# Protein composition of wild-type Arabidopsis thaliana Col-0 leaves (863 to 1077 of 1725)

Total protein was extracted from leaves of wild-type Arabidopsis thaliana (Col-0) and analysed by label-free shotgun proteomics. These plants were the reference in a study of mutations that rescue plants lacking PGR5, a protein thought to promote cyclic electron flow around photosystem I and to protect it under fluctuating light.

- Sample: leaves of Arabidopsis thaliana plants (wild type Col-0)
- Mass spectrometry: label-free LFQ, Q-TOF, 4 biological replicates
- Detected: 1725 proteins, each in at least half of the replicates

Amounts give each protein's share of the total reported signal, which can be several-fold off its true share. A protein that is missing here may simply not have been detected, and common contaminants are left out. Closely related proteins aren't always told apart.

Rank	Gene name	Protein	Amount (ppm)	Found in
863	PGI1	Glucose-6-phosphate isomerase 1, chloroplastic	190	4/4
864	REC1	Protein REDUCED CHLOROPLAST COVERAGE 1	190	4/4
865	FTSZ2-1	Cell division protein FtsZ homolog 2-1, chloroplastic	190	4/4
866	BAG7	BAG family molecular chaperone regulator 7	190	4/4
867	PDS	15-cis-phytoene desaturase, chloroplastic/chromoplastic	190	4/4
868	AOC2	Allene oxide cyclase 2, chloroplastic	190	4/4
869	rps15	Small ribosomal subunit protein uS15c	190	2/4
870	ASNAP2	Alpha-soluble NSF attachment protein 2	190	3/4
871	RACK1B/RACK1C	Small ribosomal subunit protein RACK1y	190	4/4
872	GRXS12	Monothiol glutaredoxin-S12, chloroplastic	190	4/4
873	SDH1-1/SDH1-2	Succinate dehydrogenase [ubiquinone] flavoprotein subunit 1, mitochondrial	190	4/4
874	At1g29370	RNA polymerase II degradation factor-like protein (DUF1296)	190	3/4
875	FAP1	Fatty-acid-binding protein 1	190	4/4
876	ATUSP	AT3g53990	190	4/4
877	ACLB-2	ATP-citrate synthase beta chain protein 2	190	3/4
878	RPL28C	Large ribosomal subunit protein eL28y	190	4/4
879	At4g26910/At5g55070	Dihydrolipoyllysine-residue succinyltransferase component of 2-oxoglutarate dehydrogenase complex 2, mitochondrial	190	4/4
880	At1g13930	Nodulin-related protein 2	190	4/4
881	ENH1	Rubredoxin family protein	190	4/4
882	FTSH1	ATP-dependent zinc metalloprotease FTSH 1, chloroplastic	190	4/4
883	GATB	Glutamyl-tRNA(Gln) amidotransferase subunit B, chloroplastic/mitochondrial	190	4/4
884	SEC31B	Protein transport protein SEC31 homolog B	190	4/4
885	SKS4	At4g22010	190	4/4
886	WHY1	Single-stranded DNA-binding protein WHY1, chloroplastic	190	3/4
887	T23J7.130	Aldose 1-epimerase	190	4/4
888	REC2	Protein REDUCED CHLOROPLAST COVERAGE 2	190	4/4
889	OEP24B	Outer envelope pore protein 24B, chloroplastic	190	4/4
890	ACCT2	Acetyl-CoA acetyltransferase 2	190	4/4
891	PNSB1	Photosynthetic NDH subunit of subcomplex B 1, chloroplastic	190	4/4
892	PNSL2	Photosynthetic NDH subunit of lumenal location 2, chloroplastic	190	4/4
893	HO1	Heme oxygenase 1, chloroplastic	190	4/4
894	DHAD	Dihydroxy-acid dehydratase, chloroplastic	180	4/4
895	PPL1	PsbP-like protein 1, chloroplastic	180	4/4
896	rpoA	DNA-directed RNA polymerase subunit alpha	180	4/4
897	NTR2	Thioredoxin reductase 2	180	4/4
898	HCF173	Protein HIGH CHLOROPHYLL FLUORESCENCE PHENOTYPE 173, chloroplastic	180	4/4
899	FBA5	Fructose-bisphosphate aldolase 5, cytosolic	180	4/4
900	PNP1	Polyribonucleotide nucleotidyltransferase 1, chloroplastic	180	4/4
901	ASPG1	Protein ASPARTIC PROTEASE IN GUARD CELL 1	180	3/4
902	CP33C	RNA-binding (RRM/RBD/RNP motifs) family protein	180	4/4
903	UGD2	UDP-glucose 6-dehydrogenase 2	180	4/4
904	MMI9.18	Plant invertase/pectin methylesterase inhibitor superfamily protein	180	3/4
905	OVA6	Proline--tRNA ligase, chloroplastic/mitochondrial	180	4/4
906	EMB2799	NAD(P)-binding Rossmann-fold superfamily protein	180	3/4
907	ANN1	Annexin D1	180	4/4
908	MIF21.11	indole-3-glycerol-phosphate synthase	180	3/4
909	KJC1	ADP-glucose pyrophosphorylase family protein	180	3/4
910	EMB86	Alanine--tRNA ligase, chloroplastic/mitochondrial	180	3/4
911	MSD2	Superoxide dismutase [Mn] 2, mitochondrial	180	4/4
912	TSN1	Ribonuclease TUDOR 1	180	3/4
913	At2g34700	Pollen Ole e 1 allergen and extensin family protein	180	4/4
914	PAB4	Polyadenylate-binding protein 4	180	4/4
915	F26K24.7	F26K24.7 protein	180	4/4
916	GRXS16	Bifunctional monothiol glutaredoxin-S16, chloroplastic	180	3/4
917	DPE2	4-alpha-glucanotransferase DPE2	180	4/4
918	SKL2	Probable inactive shikimate kinase like 2, chloroplastic	180	4/4
919	At4g39970	Haloacid dehalogenase-like hydrolase domain-containing protein At4g39970	180	3/4
920	NOP56	Nucleolar protein 56	180	3/4
921	SEC23F	Protein transport protein SEC23 F	180	4/4
922	RABC1	Ras-related protein RABC1	180	3/4
923	RPT1A	26S proteasome regulatory subunit 7 homolog A	180	4/4
924	PP2A3/PP2A4	Serine/threonine-protein phosphatase PP2A-3 catalytic subunit	180	3/4
925	CARA	Carbamoyl phosphate synthase small chain, chloroplastic	180	4/4
926	At5g08530	NADH dehydrogenase [ubiquinone] flavoprotein 1, mitochondrial	180	4/4
927	ACX4	Acyl-coenzyme A oxidase 4, peroxisomal	180	4/4
928	GRXC2	Glutaredoxin-C2	180	4/4
929	FDH	3-ketoacyl-CoA synthase 10	180	4/4
930	PGRL1A	PGR5-like protein 1A, chloroplastic	180	4/4
931	CCT6A/CCT6B	T-complex protein 1 subunit zeta 1	180	4/4
932	GSTU5	Glutathione S-transferase U5	180	4/4
933	KAB1	Probable voltage-gated potassium channel subunit beta	170	3/4
934	PDF1B	Peptide deformylase 1B, chloroplastic/mitochondrial	170	3/4
935	At5g01300	PEBP (Phosphatidylethanolamine-binding protein) family protein	170	3/4
936	CYP19-3	Peptidyl-prolyl cis-trans isomerase CYP19-3	170	4/4
937	SBT1.8	Subtilisin-like protease SBT1.8	170	4/4
938	CYP73A5	Trans-cinnamate 4-monooxygenase	170	3/4
939	RANBP1A	Ran-binding protein 1 homolog a	170	4/4
940	PUR2	Phosphoribosylamine--glycine ligase, chloroplastic	170	3/4
941	At2g33220/MEE4	NADH dehydrogenase [ubiquinone] 1 alpha subcomplex subunit 13-B	170	4/4
942	WHY3	Single-stranded DNA-binding protein WHY3, chloroplastic	170	4/4
943	ERF1-2/ERF1-3	Eukaryotic peptide chain release factor subunit 1-2	170	3/4
944	PGD2	6-phosphogluconate dehydrogenase, decarboxylating 2	170	4/4
945	EIF2	protein-synthesizing GTPase	170	4/4
946	PCNA2/PCNA	Proliferating cell nuclear antigen 2	170	3/4
947	At3g17520	Late embryogenesis abundant protein (LEA) family protein	170	3/4
948	PPDK	Pyruvate, phosphate dikinase 1, chloroplastic	170	3/4
949	CRB	12S seed storage protein CRB	170	4/4
950	ASP3	Aspartate aminotransferase 3, chloroplastic	170	3/4
951	MENB	1,4-dihydroxy-2-naphthoyl-CoA synthase, peroxisomal	170	3/4
952	IAR4	Pyruvate dehydrogenase E1 component subunit alpha-2, mitochondrial	170	4/4
953	PHB1/PHB2	Prohibitin-1, mitochondrial	170	3/4
954	MET1	Protein MET1, chloroplastic	170	4/4
955	DEGP1	Protease Do-like 1, chloroplastic	170	4/4
956	TOC33	Translocase of chloroplast 33, chloroplastic	170	4/4
957	At1g52510	Alpha/beta-Hydrolases superfamily protein	170	4/4
958	RNJ	Ribonuclease J	170	4/4
959	At4g13200	Uncharacterized protein At4g13200, chloroplastic	170	4/4
960	UGT74F2	UDP-glycosyltransferase 74F2	170	3/4
961	SBE2.2	1,4-alpha-glucan-branching enzyme 2-2, chloroplastic/amyloplastic	170	4/4
962	UBP1B	Oligouridylate-binding protein 1B	170	3/4
963	ANN4	Annexin D4	170	4/4
964	RPL29	Large ribosomal subunit protein uL29c	170	3/4
965	ndhH	NAD(P)H-quinone oxidoreductase subunit H, chloroplastic	170	4/4
966	LPD2	Dihydrolipoyl dehydrogenase 2, chloroplastic	170	4/4
967	TIF3K1	Eukaryotic translation initiation factor 3 subunit K	170	3/4
968	PDIL1-4	Protein disulfide isomerase-like 1-4	170	4/4
969	At1g56050	Obg-like ATPase 1	170	3/4
970	At5g06060	Tropinone reductase homolog At5g06060	160	4/4
971	At5g56260	Putative 4-hydroxy-4-methyl-2-oxoglutarate aldolase 3	160	4/4
972	IPP2	Isopentenyl-diphosphate Delta-isomerase II, chloroplastic	160	4/4
973	JAL4	Jacalin-related lectin 4	160	4/4
974	At4g28440	Uncharacterized protein At4g28440	160	3/4
975	PIP	Proline iminopeptidase	160	4/4
976	GWD3	Phosphoglucan, water dikinase, chloroplastic	160	3/4
977	At5g14030	Translocon-associated protein subunit beta	160	4/4
978	accD	Acetyl-coenzyme A carboxylase carboxyl transferase subunit beta, chloroplastic	160	3/4
979	RPN11	26S proteasome non-ATPase regulatory subunit 14 homolog	160	4/4
980	ZDS1	Zeta-carotene desaturase, chloroplastic/chromoplastic	160	4/4
981	PMM	Phosphomannomutase	160	3/4
982	SHM3	Serine hydroxymethyltransferase 3, chloroplastic	160	3/4
983	SECA1	Protein translocase subunit SECA1, chloroplastic	160	4/4
984	SKU5	Monocopper oxidase-like protein SKU5	160	4/4
985	At2g21390	Coatomer subunit alpha-2	160	4/4
986	CHI3	Probable chalcone--flavanone isomerase 3	160	4/4
987	SAMC1	S-adenosylmethionine carrier 1, chloroplastic/mitochondrial	160	4/4
988	At4g24930	Thylakoid lumenal 17.9 kDa protein, chloroplastic	160	4/4
989	ERD14	Dehydrin ERD14	160	4/4
990	At3g53560	Tetratricopeptide repeat (TPR)-like superfamily protein	160	4/4
991	At4g38220	Aminoacylase-1	160	4/4
992	At1g33590	Leucine-rich repeat (LRR) family protein	160	4/4
993	At1g73230	Nascent polypeptide-associated complex subunit beta	160	4/4
994	At2g34460	Uncharacterized protein At2g34460, chloroplastic	160	4/4
995	CSY4	Citrate synthase 4, mitochondrial	160	4/4
996	GWD1	Alpha-glucan water dikinase 1, chloroplastic	160	4/4
997	ATALBA2	Alba DNA/RNA-binding protein	160	4/4
998	TIC55	Protein TIC 55, chloroplastic	160	3/4
999	CSY3	Citrate synthase 3, peroxisomal	160	4/4
1000	COR47	Dehydrin COR47	160	3/4
1001	ndhS	NAD(P)H-quinone oxidoreductase subunit S, chloroplastic	160	4/4
1002	KCR1	Very-long-chain 3-oxoacyl-CoA reductase 1	160	4/4
1003	MFP1	MAR-binding filament-like protein 1	160	3/4
1004	STR1	Thiosulfate/3-mercaptopyruvate sulfurtransferase 1, mitochondrial	150	4/4
1005	MSD1	Superoxide dismutase [Mn] 1, mitochondrial	150	3/4
1006	At2g44640	Expressed protein	150	3/4
1007	PRFB1	Peptide chain release factor PrfB1, chloroplastic	150	3/4
1008	VHA-H	V-type proton ATPase subunit H	150	4/4
1009	NADP-ME2	NADP-dependent malic enzyme 2	150	4/4
1010	UGE1	Bifunctional UDP-glucose 4-epimerase and UDP-xylose 4-epimerase 1	150	3/4
1011	KAS2	3-oxoacyl-[acyl-carrier-protein] synthase II, chloroplastic	150	4/4
1012	F27H5_130	Palmitoyl-protein thioesterase 1	150	3/4
1013	FSD2	Superoxide dismutase [Fe] 2, chloroplastic	150	4/4
1014	ABCI6	ABC transporter I family member 6, chloroplastic	150	4/4
1015	SEH	soluble epoxide hydrolase	150	4/4
1016	At1g29660	GDSL esterase/lipase At1g29660	150	4/4
1017	ALDH6B2	Methylmalonate-semialdehyde dehydrogenase [acylating], mitochondrial	150	3/4
1018	RPT3	26S proteasome regulatory subunit 6B homolog	150	3/4
1019	At1g79010	NADH dehydrogenase [ubiquinone] iron-sulfur protein 8-A, mitochondrial	150	3/4
1020	At4g29120	Probable 3-hydroxyisobutyrate dehydrogenase-like 1, mitochondrial	150	3/4
1021	PNSL1	Photosynthetic NDH subunit of lumenal location 1, chloroplastic	150	3/4
1022	ECR	Very-long-chain enoyl-CoA reductase	150	3/4
1023	ALS	Acetolactate synthase, chloroplastic	150	3/4
1024	RD19A	Cysteine protease RD19A	150	4/4
1025	MTHFR2	Methylenetetrahydrofolate reductase (NADH) 2	150	4/4
1026	At2g20360	NADH dehydrogenase [ubiquinone] 1 alpha subcomplex subunit 9, mitochondrial	150	4/4
1027	HOP1	Hsp70-Hsp90 organizing protein 1	150	3/4
1028	MSRB2	Peptide methionine sulfoxide reductase B2, chloroplastic	150	3/4
1029	At2g36145	Expressed protein	150	3/4
1030	FAX3	Protein FATTY ACID EXPORT 3, chloroplastic	150	4/4
1031	SRRP1	AT3g23700/MYM9_3	150	3/4
1032	At1g72550	Phenylalanine--tRNA ligase beta subunit, cytoplasmic	150	3/4
1033	CER2	Protein ECERIFERUM 2	150	4/4
1034	RZ1A	Glycine-rich RNA-binding protein RZ1A	150	3/4
1035	PTAC12	Protein PLASTID TRANSCRIPTIONALLY ACTIVE 12, chloroplastic	150	4/4
1036	GLDP2	Glycine dehydrogenase (decarboxylating) 2, mitochondrial	150	3/4
1037	GLT1	Glutamate synthase 1 [NADH], chloroplastic	150	3/4
1038	PPC1	Phosphoenolpyruvate carboxylase 1	150	4/4
1039	EMB2761	Threonine--tRNA ligase, chloroplastic/mitochondrial 2	150	4/4
1040	At4g33760	Aspartate--tRNA ligase, chloroplastic/mitochondrial	150	3/4
1041	QCR9	Cytochrome b-c1 complex subunit 9, mitochondrial	150	3/4
1042	SCPL25	Serine carboxypeptidase-like 25	150	3/4
1043	PHS2	Alpha-glucan phosphorylase 2, cytosolic	150	4/4
1044	At1g78830	EP1-like glycoprotein 2	150	3/4
1045	At4g31480	Coatomer subunit beta-1	150	4/4
1046	At3g24170	Glutathione reductase, cytosolic	140	3/4
1047	MDAR2	Monodehydroascorbate reductase 2	140	4/4
1048	CYP74A	Allene oxide synthase, chloroplastic	140	4/4
1049	RPN10	26S proteasome non-ATPase regulatory subunit 4 homolog	140	3/4
1050	E1 ALPHA	Pyruvate dehydrogenase E1 component subunit alpha-1, mitochondrial	140	4/4
1051	BIP2	Heat shock 70 kDa protein BIP2	140	4/4
1052	ASE2	Amidophosphoribosyltransferase 2, chloroplastic	140	3/4
1053	HISN1A	ATP phosphoribosyltransferase 1, chloroplastic	140	4/4
1054	PAP85	Vicilin-like seed storage protein At3g22640	140	4/4
1055	RPL23AB/RPL23AA	Large ribosomal subunit protein uL23y	140	2/4
1056	TATB	Sec-independent protein translocase protein TATB, chloroplastic	140	3/4
1057	PER1	1-Cys peroxiredoxin PER1	140	3/4
1058	TUBB1	Tubulin beta-1 chain	140	4/4
1059	LTL1	GDSL esterase/lipase LTL1	140	4/4
1060	At4g34730	Probable ribosome-binding factor A, chloroplastic	140	3/4
1061	VLN3	Villin-3	140	4/4
1062	ALDH3F1	Aldehyde dehydrogenase family 3 member F1	140	4/4
1063	AMY3	Alpha-amylase 3, chloroplastic	140	4/4
1064	FTSZ1	Cell division protein FtsZ homolog 1, chloroplastic	140	3/4
1065	SQD1	UDP-sulfoquinovose synthase, chloroplastic	140	4/4
1066	PER32	Peroxidase 32	140	3/4
1067	DAPB1/DAPB2	4-hydroxy-tetrahydrodipicolinate reductase 1, chloroplastic	140	3/4
1068	KETCH1	ARM repeat superfamily protein	140	3/4
1069	RPL19B	Large ribosomal subunit protein eL19z	140	3/4
1070	SMT2	24-methylenesterol C-methyltransferase 2	140	3/4
1071	APP2	Aminopeptidase P2	140	3/4
1072	At2g43945	Cysteine sulfinate desulfinase/cysteine desulfurase and related enzymes	140	3/4
1073	RPN6	26S proteasome non-ATPase regulatory subunit 11 homolog	140	3/4
1074	BXL4	Beta-D-xylosidase 4	140	4/4
1075	BXL7	Probable beta-D-xylosidase 7	140	4/4
1076	EMB1027/At1g66530	Arginine--tRNA ligase, chloroplastic/mitochondrial	140	3/4
1077	ndhJ	NAD(P)H-quinone oxidoreductase subunit J, chloroplastic	140	3/4